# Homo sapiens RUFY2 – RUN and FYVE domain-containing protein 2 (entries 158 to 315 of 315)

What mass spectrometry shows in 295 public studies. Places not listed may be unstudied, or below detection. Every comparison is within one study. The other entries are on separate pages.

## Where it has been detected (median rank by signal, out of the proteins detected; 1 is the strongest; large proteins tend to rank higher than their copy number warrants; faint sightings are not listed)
aortic smooth muscle cells: rank 3500 of 5300 (1 study)
astrocytes (Homo sapiens with Human immunodeficiency virus 1 with Severe acute respiratory syndrome coronavirus 2): rank 3600 of 5600 (1 study)
A-498 cells: rank 4100 of 7400 (1 study)
differentiated neural progenitor cells: rank 3700 of 5900 (1 study)
BLM cells: rank 4300 of 7700 (1 study)
BJ-5ta cells: rank 3900 of 6400 (1 study)
giant cell tumor of bone cells: rank 4100 of 7000 (1 study)
esophagus: rank 3800 of 6000 (1 study)
EA.hy926 cells: rank 4400 of 7900 (2 studies, 4100 to 4600)
HEK293 cells: rank 4500 of 8200 (11 studies, middle half 3600 to 5300)
HEK293T cells: rank 4500 of 8300 (8 studies, middle half 3700 to 5200)
SNU-423 cells: rank 4000 of 6600 (1 study)
brain: rank 4000 of 6300 (1 study)
Caco-2 cells (Homo sapiens with Severe acute respiratory syndrome coronavirus 2): rank 4300 of 7400 (1 study)
Calu-3 cells (Homo sapiens with Severe acute respiratory syndrome coronavirus 2): rank 4300 of 7400 (2 studies, 4200 to 4400)
NCI-H1568 cells: rank 4200 of 7200 (1 study)
dermal microvascular endothelial cells: rank 4000 of 6500 (1 study)
Flp-In 293 cells: rank 4400 of 7700 (1 study)
colon organoids: rank 4400 of 7500 (1 study)
Huh7 cells: rank 4800 of 8700 (4 studies, 780 to 5700)
OECM-1 cells: rank 4200 of 6700 (1 study)
LS180 cells: rank 5400 of 11000 (1 study)
iPSC-derived microglia: rank 4200 of 6700 (2 studies, 4100 to 4400)
1321N1 cells: rank 5400 of 11000 (1 study)
DU145 cells: rank 4100 of 6200 (2 studies, 4100 to 4200)
Huh7 cells (Homo sapiens with MERS coronavirus): rank 4400 of 6900 (1 study)
LS1034 cells: rank 4700 of 7900 (1 study)
umbilical vein endothelial cells: rank 4300 of 6500 (1 study)
SUM159PT cells: rank 4300 of 6400 (3 studies, 1700 to 4400)
A549 cells: rank 4600 of 7500 (9 studies, middle half 3900 to 4900)
A375 cells: rank 4800 of 8000 (3 studies, 3500 to 5400)
SW1990 cells: rank 4600 of 7000 (1 study)
hippocampal graft (Homo sapiens with Mus musculus): rank 4800 of 7600 (1 study)
DLD-1 cells: rank 5300 of 9300 (2 studies, 4900 to 5700)
NCI-H1975 cells: rank 4900 of 7900 (1 study)
kidney tubulointerstitium: rank 4500 of 6800 (1 study)
HFFF-TERT fibroblasts (Homo sapiens with Human betaherpesvirus 5): rank 4900 of 7800 (1 study)
lung: rank 5200 of 8800 (3 studies, 1900 to 5500)
Calu-3 cells: rank 4900 of 7400 (1 study)
NCI-H2030 cells: rank 5000 of 7900 (1 study)
GAMG cells: rank 4600 of 6600 (1 study)
PANC-1 cells: rank 4800 of 7200 (4 studies, 3900 to 5400)
1BR3-hTERT cells: rank 4900 of 7400 (1 study)
hESC-derived organoids: rank 4800 of 7200 (1 study)
liver sinusoidal endothelial cells: rank 4800 of 6800 (1 study)
Flp-In T-REx 293 cells: rank 5200 of 8300 (1 study)
osteosarcoma cells: rank 4900 of 7100 (1 study)
T-REx-293 cells: rank 5500 of 8900 (1 study)
SK-MEL-147 cells: rank 5200 of 8000 (1 study)
SK-MEL-28 cells: rank 6100 of 11000 (1 study)
LNCaP cells: rank 5600 of 8800 (1 study)
lentoid bodies: rank 5500 of 8700 (1 study)
prostate cancer cells: rank 5400 of 8400 (2 studies, 4100 to 6700)
embryonic stem cells: rank 5800 of 9300 (2 studies, 5700 to 5900)
MM.1S cells: rank 5700 of 8300 (1 study)
HEK293 Flp-In cells: rank 5700 of 8400 (1 study)
HCT116 cells: rank 6000 of 9000 (3 studies, 4300 to 6500)
lung endothelial cells: rank 5900 of 8500 (1 study)
iPSC-derived macrophages: rank 6200 of 9100 (1 study)
ovarian tumor: rank 6200 of 8900 (1 study)

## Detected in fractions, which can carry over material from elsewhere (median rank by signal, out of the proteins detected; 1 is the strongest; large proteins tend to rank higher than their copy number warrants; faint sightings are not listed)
retinal pigment epithelium, mitochondria-enriched fraction: rank 850 of 4100 (1 study)
A549 cells, early endosomes (Homo sapiens with Influenza A virus): rank 1400 of 7400 (1 study)
brain white matter, myelin: rank 1300 of 4600 (1 study)
HEK293T cells, microsomes: rank 1500 of 6400 (1 study)
PC-3 cells, membranes: rank 1300 of 4600 (1 study)
fibroblasts, organelles (Homo sapiens with Murine respirovirus): rank 1600 of 6700 (1 study)
fibroblasts, cytosol: rank 1700 of 6100 (1 study)
fibroblasts, organelles: rank 1800 of 6700 (1 study)
fibroblasts, cytosol (Homo sapiens with Murine respirovirus): rank 1700 of 5900 (1 study)
angular gyrus, sarkosyl-insoluble fraction: rank 2200 of 7500 (1 study)

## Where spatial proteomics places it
Golgi apparatus, including endosome and lysosome (UniProt gives nucleus): NCI-H322 cells
golgi apparatus (UniProt gives nucleus): SGBS adipocytes
cytosol (UniProt gives nucleus): SGBS preadipocytes

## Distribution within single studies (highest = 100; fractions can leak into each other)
biliary tract cancer cell lines 100, thyroid cancer cells 91, central nervous system cancer cell lines 75, pleura cancer cell lines 72, down to haematopoietic and lymphoid cancer cell lines 25
HCC38 cells 100, T47D cells 88, HCC1143 cells 80, BT-20 cells 73, down to CAL-51 cells 51
SUM185PE cells 100, MDA-MB-231 cells 71, HCC1599 cells 41, BT-549 cells 40, down to HCC2157 cells 29
foreskin fibroblasts 100, embryoid bodies 50, induced pluripotent stem cells 44
foreskin fibroblasts 100, embryoid bodies 35, embryonic stem cells 35
foreskin fibroblasts 100, embryoid bodies 38, embryonic stem cells 33
KARPAS-45 cells 100, MHH-CALL-3 cells 92, TALL-104 cells 86, SEM cells 71, down to A3 cells 42
iPSC-derived endothelial cells 100, HUVEC 95, induced pluripotent stem cells 18
CAL-33 cells 100, HEK293T cells 44, SK-N-AS cells 35, Jurkat cells 10
RPE1 cells 100, U2OS cells 73, HEK293T cells 39, HCT116 cells 29
Panc 10.05 cells 100, MIA PaCa-2 cells 91, PANC-1 cells 62, SW1990 cells 45, down to HPAC cells 34

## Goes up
human acute myeloid leukaemia cells | TGS1 knockdown vs control shRNA | 2.2x (n=3)
human Calu-3 cells | SARS-CoV-2 infection (24 h) vs mock | 1.4x (n=3)
human cerebral organoids derived from stem cells | day 43 vs day 0 of differentiation | 1.5x (n=4)
human cerebral organoids derived from stem cells | day 70 vs day 0 of differentiation | 3.2x (n=4)
human cerebral organoids derived from stem cells | day 120 vs day 0 of differentiation | 2.6x (n=4)
10-week cortical organoids differentiated from human induced pluripotent stem cells vs human induced pluripotent stem cells (UCLiOO017-A-1 line) | cortical organoids (IDMA medium) vs undifferentiated iPSCs | 18x (n=3)
10-week cortical organoids differentiated from human induced pluripotent stem cells vs human induced pluripotent stem cells (UCLiOO017-A-1 line) | cortical organoids (BrainPhys medium) vs undifferentiated iPSCs | 10x (n=3)
human neural stem cells differentiated in culture for 14 days vs human neural stem cells in culture | 14 days of differentiation (PBS) vs undifferentiated | 2.2x (n=3)
human HCT116 cells with auxin-inducible degron-tagged UPF1 | auxin-induced UPF1 depletion (15 h) vs DMSO | 1.6x (n=5)
human HCT116 cells with auxin-inducible degron-tagged UPF1 | auxin-induced UPF1 depletion (18 h) vs DMSO | 1.6x (n=5)
human HEK293 cells | ATP5F1B knockout vs wild type | 1.6x (n=3)
human HEK293T cells | chronic heat stress 39 °C for 1 day vs 37 °C, Hsp90α knockout | 2.1x (n=3)
human HEK293T cells | NDUFAF4 knockout vs wild type | 3.2x (n=3)
human HT29 colorectal cancer cells | PHD2 and GSTP1 double knockout vs control | 1.5x (n=3)
human hiPSC-derived Ngn2-induced neurons vs human hiPSCs | Ngn2-induced neurons (18 days) vs hiPSCs | 16x (n=2)
H9 human embryonic stem cells differentiating into induced neurons by NGN2 induction | day 4 vs day 0 of neuronal differentiation | 1.7x (n=2)
H9 human embryonic stem cells differentiating into induced neurons by NGN2 induction | day 6 vs day 0 of neuronal differentiation | 1.7x (n=2)
H9 human embryonic stem cells differentiating into induced neurons by NGN2 induction | day 8 vs day 0 of neuronal differentiation | 2.1x (n=2)
H9 human embryonic stem cells differentiating into induced neurons by NGN2 induction | day 10 vs day 0 of neuronal differentiation | 2.6x (n=2)
H9 human embryonic stem cells differentiating into induced neurons by NGN2 induction | day 12 vs day 0 of neuronal differentiation | 2.5x (n=2)
human iPSC-derived cells carrying doxycycline-inducible NGN2, cultured feeder-free | day 7 of neuronal induction vs undifferentiated iPSCs | 12x (n=3)
human iPSC-derived cells carrying doxycycline-inducible NGN2, cultured feeder-free | day 14 of neuronal induction vs undifferentiated iPSCs | 12x (n=3)
human iPSC-derived endothelial cells vs human induced pluripotent stem cells | iPSC-derived endothelial cells (day 21) vs undifferentiated iPSCs | 5.4x (n=3)
human induced pluripotent stem cells differentiated into keratinocytes in culture | day 17 of differentiation vs day 0 | 1.9x (n=5)
human Ff-I01 iPSCs differentiated into hepatocyte-like cells in 2D culture | day 4 of differentiation vs day 0 iPSCs | 1.4x (n=2)
human Ff-I01 iPSCs differentiated into hepatocyte-like cells in 2D culture | day 7 of differentiation vs day 0 iPSCs | 1.5x (n=3)
human Ff-I01 iPSCs differentiated into hepatocyte-like cells in 2D culture | day 9 of differentiation vs day 0 iPSCs | 1.4x (n=3)
human Ff-I01 iPSCs differentiated into hepatocyte-like cells in 2D culture | day 11 of differentiation vs day 0 iPSCs | 1.4x (n=3); this study has 3 more such comparisons
human K562 cells stably transduced with a lentiviral vector | LIN28A overexpression vs empty vector | 1.3x (n=3)
human LUHMES cells differentiated towards neurons in culture | day 15 of differentiation vs day 0, wild type | quantified only in WT day 15 (n=3)
human MCF10A cells | TGF-β1 (10 days) vs untreated | 1.5x (n=2)
human MCF7 breast cancer cells | STARD7 shRNA knockdown vs control shRNA | 2.2x (n=3)
human MCF7 breast cancer cells | tamoxifen-resistant (TAMR) vs parental, both serum-starved and unstimulated | 1.5x (n=3)
pancreatic cells differentiated in vitro from human embryonic stem cell line HUES8 | day 59 duct-like organoids vs day 13 pancreatic progenitors | 1.4x (n=3)
human PaTu-8902 pancreatic cancer cells | 500 nM brequinar (7 days) vs DMSO | 1.5x (n=3)
human PC3 prostate cancer cells vs human RWPE-1 benign prostate epithelial cells | PC3 prostate cancer cells vs benign RWPE-1 cells, both in MEM | 1.7x (n=3)
human ReNcell neural stem cells differentiated into neurons | day 8 vs day 0 of neuronal induction, 2D culture | 1.7x (n=2)
human ReNcell neural stem cells differentiated into neurons | day 18 vs day 0 of neuronal induction, 2D culture | 1.5x (n=2)
human ReNcell neural stem cells differentiated into neurons | day 8 vs day 0 of neuronal induction, 3D culture | 1.4x (n=2)
human ReNcell neural stem cells differentiated into neurons | day 18 vs day 0 of neuronal induction, 3D culture | 1.6x (n=2)
human SH-SY5Y neuroblastoma cells | differentiated vs undifferentiated, wild type | 5.1x (n=3)
human SH-SY5Y neuroblastoma cells | FT671 vs DMSO, undifferentiated | 2.3x (n=3)
human naive pluripotent stem cells differentiated in 2D culture toward trophectoderm | 2% DMSO vs N2B27 medium without DMSO | 1.5x

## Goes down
microdissected parenchymal regions of pancreas from pancreatic ductal adenocarcinoma patients | neoplastic parenchyma vs histologically healthy acinar parenchyma | 2.4x (n=9)
human HCT-116 colon cancer cells | CB039 (24 h) vs DMSO | 1.7x (n=4)
human HCT-116 colon cancer cells | CB093 (24 h) vs DMSO | 1.6x (n=4)
human Flp-In T-REx HEK293 cells inducibly expressing V5-FLAG-tagged GCase or empty vector | E326K GCase overexpression vs empty vector | 1.4x (n=2)
human HEK293 wild-type cells | hypoxia (1% O2, 1 week) vs normoxia (21% O2) | 2.1x (n=3)
human HEK293T cells | MG132 vs DMSO in cysteine-free medium | 1.6x (n=4)
human embryonic stem cell-derived skeletal muscle myotubes (GENEA016 line) differentiated in culture | follistatin vs untreated | 1.6x (n=3)
human induced pluripotent stem cells 201B7 vs human dermal fibroblasts HDF1388 in culture | iPSC 201B7 vs parental dermal fibroblasts | quantified only in Fibroblasts (n=3)
immortalized human KM155C25 skeletal muscle satellite cells | differentiation day 4 (96 h) vs proliferating myoblasts (day -1) | 1.4x (n=3)
human LNCaP prostate cancer cells vs human RWPE-1 benign prostate epithelial cells | LNCaP prostate cancer cells vs benign RWPE-1 cells, both in MEM | 1.9x (n=3)
early-stage non-small cell lung cancer tumours | large cell neuroendocrine carcinoma vs adenocarcinoma | 1.4x (n=10)
human MM.1S multiple myeloma cells | E14 (1 µM, 18 h) vs DMSO | 2.1x (n=4)
full-thickness skin biopsies from leg wounds of healthy older adults | 2 days after wounding vs 1 day after wounding | 1.4x (n=14)
full-thickness skin biopsies from leg wounds of healthy older adults | 7 days after wounding vs 1 day after wounding | 1.6x (n=14)

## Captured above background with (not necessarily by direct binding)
anti-FLAG pull-downs from human HaCaT keratinocytes expressing FLAG-tagged dengue virus envelope protein | E273T envelope pull-down vs control pull-down | quantified only in HaCaT E273T (n=3)
streptavidin pull-downs of biotinylated proteins from human Flp-In T-REx 293 cells expressing TurboID fusions | TurboID-TMEM192 vs cytosolic TurboID-NES, both after starvation and replenishment | quantified only in TMEM192 replenished (n=3)
streptavidin pull-downs of APEX2-biotinylated proteins from human HEK293T cells | endosome APEX2 (2xFYVE) vs cytosolic APEX2 (NES) | 2.2x (n=3)
streptavidin pull-downs of APEX2-biotinylated proteins from human HEK293T cells | late endosome/lysosome APEX2 (LAMTOR1) vs cytosolic APEX2 (NES) | 2.9x (n=3)

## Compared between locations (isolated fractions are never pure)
Homo sapiens A549 cells | late vs early endosomes, infected without amphotericin B | 2x lower (n=3)
Homo sapiens | fibroblasts vs iPSCs | 2.2x higher (n=3)
Homo sapiens | foreskin fibroblasts vs H9 embryonic stem cells | 2.8x higher (n=3)
Homo sapiens | foreskin fibroblasts vs HS980 embryonic stem cells | 3.1x higher (n=3)
Homo sapiens | HUVECs vs iPSCs | 5.1x higher (n=3)
extracellular vesicles from human MDA-MB-231 breast cancer cells | MoVes vs small EVs | 1.7x lower (n=3)
human neural stem cells | nucleus vs whole cell input | 4.4x lower (n=4)
Homo sapiens | RKO cells vs iPSCs | 2.3x higher (n=3)
Homo sapiens | skull vs vertebra | 1.7x lower (n=15)

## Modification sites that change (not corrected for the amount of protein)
S583 phosphorylation (Q8WXA3): human ML-1 cells | 10% serum (10 min) vs untreated | 6x lower (n=4)
T269 and/or T276 phosphorylation (Q8WXA3): human DLD-1 cells | 10% serum (10 min) vs untreated | 2.4x lower (n=4)
T269 and/or T276 phosphorylation (Q8WXA3): human HaCaT cells | 10% serum (10 min) vs untreated | 3.2x lower (n=4)
T269 and/or T276 phosphorylation (Q8WXA3): human HepG2 cells | 10% serum (10 min) vs untreated | 3.3x lower (n=4)